Title: Metabolites identified in taro (Colocasia esculenta) root by LC-MS/MS

Taro corm, the starchy underground part eaten as a root vegetable, was extracted with ethanol. The extract was profiled by reversed-phase LC-MS/MS in positive ion mode, and compounds were named by matching their fragment spectra to libraries.

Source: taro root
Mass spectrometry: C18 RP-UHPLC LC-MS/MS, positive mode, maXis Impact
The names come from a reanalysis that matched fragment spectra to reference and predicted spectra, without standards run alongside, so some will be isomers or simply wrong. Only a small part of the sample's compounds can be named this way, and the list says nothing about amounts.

Dicoumaroylspermidine
Feruloylputrescine
Histidine
Tryptophan
Tyrosine

Dicoumaroylspermidine and feruloylputrescine are phenolamides, in which hydroxycinnamic acids are bound to polyamines. The rest are common amino acids.